Title: HNT1 (Adenosine 5'-monophosphoramidase HNT1) in Candida albicans [Q59WG0]

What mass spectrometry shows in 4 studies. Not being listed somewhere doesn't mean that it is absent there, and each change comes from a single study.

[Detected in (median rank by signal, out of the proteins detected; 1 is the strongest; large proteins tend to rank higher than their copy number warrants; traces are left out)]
cultured cells | #610 of 3600 (3 studies, 560 to 1200)
bone marrow-derived macrophages (Mus musculus with Candida albicans) | #2800 of 9300 (1 study)

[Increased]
YNB-NAG vs YNB minimal medium, in Candida albicans SC5314 cells: 2.1x (n=4)

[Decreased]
Spider medium vs YNB minimal medium, in Candida albicans SC5314 cells: 2.7x (n=4)